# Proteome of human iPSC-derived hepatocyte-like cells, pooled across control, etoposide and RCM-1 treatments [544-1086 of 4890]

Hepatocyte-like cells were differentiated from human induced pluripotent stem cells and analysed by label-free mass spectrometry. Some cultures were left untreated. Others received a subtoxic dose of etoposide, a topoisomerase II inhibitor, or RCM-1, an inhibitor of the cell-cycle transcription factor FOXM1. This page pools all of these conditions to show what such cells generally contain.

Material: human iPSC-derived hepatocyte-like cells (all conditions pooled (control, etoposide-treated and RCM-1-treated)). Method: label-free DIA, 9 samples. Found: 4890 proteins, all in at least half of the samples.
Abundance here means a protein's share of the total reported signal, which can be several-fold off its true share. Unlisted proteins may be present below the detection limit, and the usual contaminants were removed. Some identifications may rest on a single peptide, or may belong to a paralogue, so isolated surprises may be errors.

544. PDHB; 310 ppm
545. CLTA; 310 ppm
546. PPP2R1A; 310 ppm
547. ARHGDIA; 310 ppm
548. NDRG1; 310 ppm
549. RAB25; 310 ppm
550. SNRPN; 310 ppm
551. TFRC; 310 ppm
552. REEP5; 310 ppm
553. CD9; 300 ppm
554. COLGALT1; 300 ppm
555. RAB6A; 300 ppm
556. PGM1; 300 ppm
557. ANP32B; 300 ppm
558. UCHL1; 300 ppm
559. DLAT; 300 ppm
560. HMGCS2; 300 ppm
561. CD59; 300 ppm
562. ATP2A2; 300 ppm
563. PAFAH1B2; 300 ppm
564. DNAJC3; 300 ppm
565. LCP1; 300 ppm
566. COPG1; 300 ppm
567. DHX9; 300 ppm
568. SCAMP2; 300 ppm
569. ALDH6A1; 300 ppm
570. DCN; 300 ppm
571. ARL6IP5; 300 ppm
572. SEC22B; 300 ppm
573. SARS1; 300 ppm
574. KRT7; 300 ppm
575. SNRPD2; 300 ppm
576. NNMT; 300 ppm
577. ILF3; 290 ppm
578. NPEPPS; 290 ppm
579. HM13; 290 ppm
580. AP2A1; 290 ppm
581. PSMB2; 290 ppm
582. TRAP1; 290 ppm
583. NSDHL; 290 ppm
584. GARS1; 290 ppm
585. ARCN1; 290 ppm
586. PTMS; 290 ppm
587. UBE2D3; 290 ppm
588. SLC25A13; 290 ppm
589. EHD1; 290 ppm
590. KDELR1; 290 ppm
591. ATRIP; 280 ppm
592. UQCRC2; 280 ppm
593. SEC61B; 280 ppm
594. ERLIN2; 280 ppm
595. RPS26; 280 ppm
596. APMAP; 280 ppm
597. RPL30; 280 ppm
598. ARL8B; 280 ppm
599. DECR1; 280 ppm
600. HSD17B12; 280 ppm
601. PSAT1; 280 ppm
602. SPCS2; 280 ppm
603. PYCR1; 280 ppm
604. PDHA1; 280 ppm
605. PABPC1L; 280 ppm
606. PLOD1; 280 ppm
607. RPL28; 280 ppm
608. TCP1; 280 ppm
609. DYNC1H1; 280 ppm
610. SEPTIN11; 280 ppm
611. AARS1; 280 ppm
612. RAP1B; 280 ppm
613. COX7A2; 280 ppm
614. LUM; 280 ppm
615. ARPC1B; 280 ppm
616. SORD; 270 ppm
617. TIMP1; 270 ppm
618. GSTM3; 270 ppm
619. HMGA1; 270 ppm
620. PABPC4; 270 ppm
621. ATP6V1A; 270 ppm
622. EIF6; 270 ppm
623. GNPDA1; 270 ppm
624. MYOF; 270 ppm
625. ARPC5L; 270 ppm
626. ATP5MF; 270 ppm
627. LAMB1; 270 ppm
628. COL6A1; 270 ppm
629. PFDN2; 270 ppm
630. SRP9; 270 ppm
631. MMP14; 270 ppm
632. SCP2; 270 ppm
633. PSMB4; 260 ppm
634. GNB1; 260 ppm
635. SLC16A1; 260 ppm
636. SYNCRIP; 260 ppm
637. PDLIM1; 260 ppm
638. TMT1A; 260 ppm
639. EHD2; 260 ppm
640. PSMA5; 260 ppm
641. ASAH1; 260 ppm
642. ZNF324; 260 ppm, detected in 6 of 9
643. CTNNB1; 260 ppm
644. ACP2; 260 ppm
645. DHCR24; 260 ppm
646. FLOT1; 250 ppm
647. PGM3; 250 ppm
648. PCK2; 250 ppm
649. DCTN2; 250 ppm
650. STIP1; 250 ppm
651. DHCR7; 250 ppm
652. HADHB; 250 ppm
653. SH3BGRL3; 250 ppm
654. SEC31A; 250 ppm
655. SNRPD1; 250 ppm
656. PACSIN2; 250 ppm
657. RAB14; 250 ppm
658. CDIPT; 250 ppm
659. SEC13; 250 ppm
660. UBA1; 250 ppm
661. VPS35; 250 ppm
662. COL3A1; 240 ppm
663. RDX; 240 ppm
664. CLTB; 240 ppm
665. PFKL; 240 ppm
666. SUB1; 240 ppm
667. RPS15; 240 ppm
668. ACADM; 240 ppm
669. GM2A; 240 ppm
670. AK2; 240 ppm
671. ELOB; 240 ppm
672. GLO1; 240 ppm
673. YBX1; 240 ppm
674. FABP1; 240 ppm
675. SRM; 240 ppm
676. NPTN; 240 ppm
677. LSS; 240 ppm
678. USO1; 240 ppm
679. CORO1B; 240 ppm
680. CTTN; 240 ppm
681. APRT; 240 ppm
682. YWHAQ; 230 ppm
683. AK3; 230 ppm
684. BANF1; 230 ppm
685. FKBP3; 230 ppm
686. PABPC1; 230 ppm
687. YWHAH; 230 ppm
688. TALDO1; 230 ppm
689. TST; 230 ppm
690. EPPK1; 230 ppm
691. PNP; 230 ppm
692. NCSTN; 230 ppm
693. NACA; 230 ppm
694. COPE; 230 ppm
695. UBE2V1; 230 ppm
696. RAB18; 230 ppm
697. SFXN1; 230 ppm
698. SAR1A; 230 ppm
699. DAD1; 230 ppm
700. NAMPT; 230 ppm
701. DYNLL1; 220 ppm
702. PA2G4; 220 ppm
703. RAD23B; 220 ppm
704. IMMT; 220 ppm
705. PELP1; 220 ppm
706. VAMP3; 220 ppm
707. RALA; 220 ppm
708. CYB5R1; 220 ppm
709. ERAP1; 220 ppm
710. MTCH2; 220 ppm
711. EPHX1; 220 ppm
712. RPS27; 220 ppm
713. AP2S1; 220 ppm
714. NPC1; 220 ppm
715. PSMD8; 220 ppm
716. PSMD2; 220 ppm
717. LRP1; 220 ppm
718. CNIH4; 220 ppm
719. CMPK1; 220 ppm
720. UBE2L3; 220 ppm
721. LMNB2; 210 ppm
722. ACO2; 210 ppm
723. PTGR1; 210 ppm
724. PSAP; 210 ppm
725. PSMB6; 210 ppm
726. PSMA2; 210 ppm
727. EIF3E; 210 ppm
728. KDELR2; 210 ppm
729. ARF6; 210 ppm
730. ATP6V0D1; 210 ppm
731. PSMB3; 210 ppm
732. DBN1; 210 ppm
733. CALD1; 210 ppm
734. ACADVL; 210 ppm
735. P3H1; 210 ppm
736. RPS27L; 210 ppm
737. SLC7A4; 210 ppm
738. GPX7; 210 ppm
739. GNAI3; 210 ppm
740. MAP4; 210 ppm
741. PPP2CB; 210 ppm
742. SCARB1; 210 ppm
743. PSMD11; 210 ppm
744. PLOD3; 210 ppm
745. DSG2; 210 ppm
746. TRIM28; 210 ppm
747. KCTD12; 210 ppm
748. ALDH7A1; 210 ppm
749. MGST1; 210 ppm
750. OLFML3; 210 ppm
751. DDX21; 210 ppm
752. AKR1C3; 200 ppm
753. DBI; 200 ppm
754. PTGES3; 200 ppm
755. PLIN3; 200 ppm
756. RER1; 200 ppm
757. EIF4H; 200 ppm
758. DDX49; 200 ppm
759. VIL1; 200 ppm
760. LASP1; 200 ppm
761. RTCB; 200 ppm
762. MT-ATP6; 200 ppm
763. HSD17B10; 200 ppm
764. VAPA; 200 ppm
765. CNN3; 200 ppm
766. ATP6AP1; 200 ppm
767. MYO6; 200 ppm
768. LRPAP1; 200 ppm
769. SUCLG1; 200 ppm
770. SDCBP; 200 ppm
771. SEC23A; 200 ppm
772. ITGA2; 200 ppm
773. GDI1; 200 ppm
774. CYC1; 200 ppm
775. FKBP1A; 200 ppm
776. CAPZA1; 200 ppm
777. MYO1B; 200 ppm
778. GPRC5A; 190 ppm
779. MOGS; 190 ppm
780. MGST2; 190 ppm
781. UQCRQ; 190 ppm
782. KRAS; 190 ppm
783. RPS21; 190 ppm
784. ALCAM; 190 ppm
785. TSPAN6; 190 ppm
786. PPA1; 190 ppm
787. SLC17A5; 190 ppm
788. ARL1; 190 ppm
789. MLEC; 190 ppm
790. FKBP4; 190 ppm
791. CERS2; 190 ppm
792. DDT; 190 ppm
793. DDX54; 190 ppm
794. APEH; 190 ppm
795. CAPNS1; 190 ppm
796. POR; 190 ppm
797. PSMC1; 190 ppm
798. TMEM33; 190 ppm
799. MPST; 190 ppm
800. APLP2; 190 ppm
801. COL6A2; 190 ppm
802. MSMO1; 190 ppm
803. C11orf54; 190 ppm
804. STXBP2; 190 ppm
805. IREB2; 190 ppm
806. TXNDC17; 190 ppm
807. PAPSS2; 190 ppm
808. GAA; 190 ppm
809. TSPAN3; 190 ppm
810. ATAD3A; 190 ppm
811. A2M; 180 ppm
812. SAMM50; 180 ppm
813. MATR3; 180 ppm
814. RNH1; 180 ppm
815. GNG12; 180 ppm
816. TRA2B; 180 ppm
817. LRPPRC; 180 ppm
818. HADH; 180 ppm
819. DDX3Y; 180 ppm
820. CTSH; 180 ppm
821. FH; 180 ppm
822. PCBD1; 180 ppm
823. CBR1; 180 ppm
824. SPCS3; 180 ppm
825. CASK; 180 ppm
826. PSMB5; 180 ppm
827. RNASET2; 180 ppm
828. CLN5; 180 ppm
829. ATP5PD; 180 ppm
830. BLVRB; 180 ppm
831. PAICS; 180 ppm
832. RBP1; 180 ppm
833. PSMD7; 180 ppm
834. SLC7A6; 180 ppm
835. STT3B; 180 ppm
836. GPX8; 180 ppm
837. UQCRC1; 180 ppm
838. OGDH; 180 ppm
839. EEF1B2; 180 ppm
840. SDHA; 180 ppm
841. DLK1; 180 ppm, detected in 8 of 9
842. ACAT1; 180 ppm
843. PLBD2; 180 ppm
844. SNX3; 180 ppm
845. PRKDC; 180 ppm
846. HNRNPF; 180 ppm
847. MBOAT7; 180 ppm
848. EIF3L; 180 ppm
849. TM9SF3; 180 ppm
850. HIGD1A; 180 ppm
851. NAPA; 180 ppm
852. PSME1; 180 ppm
853. CRTAP; 180 ppm
854. MAPRE1; 180 ppm
855. KPNA3; 180 ppm
856. IGFBP3; 180 ppm
857. EIF2S1; 180 ppm
858. ELAVL1; 180 ppm
859. SLC16A3; 180 ppm
860. VPS26A; 180 ppm
861. PSMD12; 180 ppm
862. EIF3B; 180 ppm
863. YARS1; 170 ppm
864. ESYT1; 170 ppm
865. TPD52L2; 170 ppm
866. SLC39A14; 170 ppm
867. RCN3; 170 ppm
868. MYO3B; 170 ppm
869. KARS1; 170 ppm
870. CTSL; 170 ppm
871. KDELR3; 170 ppm
872. SERPINE2; 170 ppm
873. FMO1; 170 ppm
874. FAM151A; 170 ppm
875. HDLBP; 170 ppm
876. MYO1D; 170 ppm
877. TMEM109; 170 ppm, detected in 5 of 9
878. MTDH; 170 ppm
879. DARS1; 170 ppm
880. IARS1; 170 ppm
881. STMN1; 170 ppm
882. TMED4; 170 ppm
883. EIF5; 170 ppm
884. ATP6V1E1; 170 ppm
885. EIF2S3; 170 ppm
886. VPS29; 170 ppm
887. MVP; 170 ppm
888. USP14; 170 ppm
889. VKORC1; 170 ppm
890. ATP6V0A1; 170 ppm
891. CD47; 170 ppm
892. OAT; 170 ppm
893. PSMC4; 170 ppm
894. PAFAH1B3; 170 ppm
895. SNRPGP15; 170 ppm
896. S100A4; 170 ppm
897. MAP1LC3B2/MAP1LC3B; 170 ppm
898. G3BP1; 170 ppm
899. EIF4G1; 170 ppm
900. COX5B; 170 ppm
901. SLC25A4; 170 ppm
902. CHCHD3; 170 ppm
903. ABCB6; 170 ppm
904. NCLN; 160 ppm
905. COL6A3; 160 ppm
906. EIF3F; 160 ppm
907. CDH2; 160 ppm
908. ECI2; 160 ppm
909. LYN; 160 ppm
910. SNX2; 160 ppm
911. USP5; 160 ppm
912. LMNB1; 160 ppm
913. RARS1; 160 ppm
914. SUCLG2; 160 ppm
915. TM9SF2; 160 ppm
916. TARS1; 160 ppm
917. NOP56; 160 ppm
918. IARS2; 160 ppm
919. PSMC6; 160 ppm
920. RBMX; 160 ppm
921. PDXK; 160 ppm
922. PSMD3; 160 ppm
923. DERPC; 160 ppm
924. DYNLL2; 160 ppm
925. ATP5F1D; 160 ppm
926. PPA2; 160 ppm
927. RSL1D1; 160 ppm
928. HPGD; 160 ppm
929. SRSF1; 160 ppm
930. FUCA1; 160 ppm
931. AKR1A1; 160 ppm
932. CRYZ; 160 ppm
933. ESD; 160 ppm
934. NUDT21; 160 ppm
935. SERBP1; 160 ppm
936. BAX; 160 ppm
937. ATIC; 160 ppm
938. HNRNPUL2; 160 ppm
939. TMEM14C; 160 ppm
940. LAMA5; 160 ppm
941. DUOX2; 160 ppm
942. EIF3D; 160 ppm
943. EIF3A; 160 ppm
944. AKR1D1; 160 ppm
945. AGR2; 160 ppm
946. SKP1; 160 ppm
947. COPZ1; 160 ppm
948. H4C7; 160 ppm, detected in 6 of 9
949. DHX15; 160 ppm
950. HBE1; 160 ppm, detected in 8 of 9
951. SRSF7; 160 ppm
952. CAST; 160 ppm
953. BDH1; 160 ppm
954. TMED5; 160 ppm
955. ACTR1A; 160 ppm
956. CAPN1; 160 ppm
957. SLC25A11; 160 ppm
958. VASP; 160 ppm
959. TMEM167A; 160 ppm
960. ABCD3; 160 ppm
961. U2AF2; 150 ppm
962. ACO1; 150 ppm
963. PPP1CB; 150 ppm
964. PSMC3; 150 ppm
965. COTL1; 150 ppm
966. HNRNPH3; 150 ppm
967. IER3IP1; 150 ppm, detected in 7 of 9
968. VCAN; 150 ppm
969. NMT1; 150 ppm
970. AP2A2; 150 ppm
971. NUCB1; 150 ppm
972. ARPC1A; 150 ppm
973. SPON2; 150 ppm
974. PDCD6IP; 150 ppm
975. UQCRFS1; 150 ppm
976. AIMP1; 150 ppm
977. MESD; 150 ppm
978. ATP6V1C1; 150 ppm
979. ZMPSTE24; 150 ppm
980. ARSA; 150 ppm
981. DDX1; 150 ppm
982. CTSZ; 150 ppm
983. OCIAD2; 150 ppm
984. RNPS1; 150 ppm
985. PSMD1; 150 ppm
986. SRSF6; 150 ppm
987. PSPH; 150 ppm
988. MME; 150 ppm
989. NOP58; 150 ppm
990. TMEM43; 150 ppm
991. RCC1; 150 ppm
992. GRHPR; 150 ppm
993. TES; 150 ppm
994. INS-IGF2; 150 ppm, detected in 5 of 9
995. PSMD6; 150 ppm
996. ERGIC1; 150 ppm
997. KHSRP; 150 ppm
998. PERP; 150 ppm
999. CD276; 140 ppm
1000. COX5A; 140 ppm
1001. DDX3X; 140 ppm
1002. ALDH3A2; 140 ppm
1003. MAPK1; 140 ppm
1004. ASS1; 140 ppm
1005. RPS6KA3; 140 ppm
1006. MAT2A; 140 ppm
1007. EIF4E; 140 ppm
1008. PYGM; 140 ppm, detected in 5 of 9
1009. AGL; 140 ppm
1010. CISD2; 140 ppm
1011. ALDOC; 140 ppm
1012. LAMTOR1; 140 ppm
1013. MPDU1; 140 ppm
1014. GSPT1; 140 ppm
1015. PSMD13; 140 ppm
1016. IGF2BP2; 140 ppm
1017. TM9SF4; 140 ppm
1018. HP1BP3; 140 ppm
1019. SRPRB; 140 ppm
1020. GOT1; 140 ppm
1021. PHPT1; 140 ppm
1022. COL1A2; 140 ppm
1023. BASP1; 140 ppm
1024. LSM3; 140 ppm
1025. TMED1; 140 ppm
1026. DERL1; 140 ppm
1027. RALY; 140 ppm
1028. ISG15; 140 ppm
1029. BZW1; 140 ppm
1030. NAGLU; 140 ppm
1031. EIF1B/EIF1; 140 ppm
1032. AP1G1; 140 ppm
1033. HSPH1; 140 ppm
1034. TMT1B; 140 ppm
1035. EIF3G; 140 ppm
1036. SRC; 140 ppm
1037. FAF2; 140 ppm
1038. NUCB2; 140 ppm
1039. SYNGR2; 140 ppm
1040. ALYREF; 140 ppm
1041. TMOD3; 140 ppm
1042. GLOD4; 140 ppm
1043. PEPD; 140 ppm
1044. CD82; 140 ppm
1045. RANBP1; 140 ppm
1046. ETF1; 140 ppm
1047. GALE; 130 ppm
1048. RAB5C; 130 ppm
1049. ACSL3; 130 ppm
1050. TNPO1; 130 ppm
1051. CDC37; 130 ppm
1052. GSTA1; 130 ppm
1053. EIF3I; 130 ppm
1054. FLRT3; 130 ppm
1055. ALDH9A1; 130 ppm
1056. ASRGL1; 130 ppm
1057. QARS1; 130 ppm
1058. RDH11; 130 ppm
1059. AP1M1; 130 ppm
1060. SLC25A20; 130 ppm
1061. PAFAH1B1; 130 ppm
1062. SUCLA2; 130 ppm
1063. OLA1; 130 ppm
1064. FSTL1; 130 ppm
1065. PC; 130 ppm
1066. NIPSNAP3A; 130 ppm
1067. RAB1B; 130 ppm
1068. RNPEP; 130 ppm
1069. TM7SF2; 130 ppm
1070. PRMT1; 130 ppm
1071. GATM; 130 ppm
1072. RPL36A; 130 ppm
1073. PARP1; 130 ppm
1074. DNAJA1; 130 ppm
1075. UGGT1; 130 ppm
1076. NDUFS2; 130 ppm
1077. ATL3; 130 ppm
1078. FUCA2; 130 ppm
1079. CAV1; 130 ppm
1080. SRSF3; 130 ppm
1081. SCO1; 130 ppm
1082. SERPINB1; 130 ppm
1083. MAGT1; 130 ppm
1084. RBBP7; 130 ppm
1085. PGLS; 130 ppm
1086. DDX17; 130 ppm